HRG Uncharacterized protein in Cavia porcellus [H0W2U2]

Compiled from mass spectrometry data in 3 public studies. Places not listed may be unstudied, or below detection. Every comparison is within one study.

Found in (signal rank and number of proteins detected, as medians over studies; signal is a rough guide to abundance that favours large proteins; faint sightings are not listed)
choroid  #110 of 6700 (1 study)
cochlea  #62 of 1300 (1 study)
sclera  #200 of 6100 (1 study)
retina  #1300 of 6600 (1 study)

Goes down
left ventricle free wall of guinea pig hearts | aortic constriction plus isoproterenol heart failure vs sham control | 1.8-fold (n=4)